# snrpb2 – Small nuclear ribonucleoprotein polypeptide B2, Danio rerio

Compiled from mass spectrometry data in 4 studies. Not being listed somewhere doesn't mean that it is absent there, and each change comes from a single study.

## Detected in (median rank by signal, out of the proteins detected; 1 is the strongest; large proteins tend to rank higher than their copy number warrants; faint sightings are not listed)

  PAC2 cells; no. 2200 of 6400 (1 study)
  liver; no. 2100 of 5200 (1 study)
  atrium; no. 2900 of 5300 (1 study)
  larval trunk; no. 3200 of 5700 (1 study)
  ventricle; no. 3200 of 5000 (1 study)